Title: Caenorhabditis elegans RNA-binding protein sym-2 (sym-2)

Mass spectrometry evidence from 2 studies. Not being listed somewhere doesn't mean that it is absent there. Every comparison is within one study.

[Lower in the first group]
• whole L1 larvae of Caenorhabditis elegans (wild type N2); UV-B (60 mJ/cm2, 6 h) vs mock treatment: 6.2-fold (n=5)
• whole L1 larvae of Caenorhabditis elegans lin-52(n771) mutants; UV-B (60 mJ/cm2, 6 h) vs mock treatment: 4.3-fold (n=5)

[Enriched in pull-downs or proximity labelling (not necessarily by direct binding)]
• oligo(dT) pull-downs from young adult wild-type Caenorhabditis elegans worms; UV-crosslinked vs non-crosslinked oligo(dT) capture, wild type: quantified only in WT crosslinked (n=2)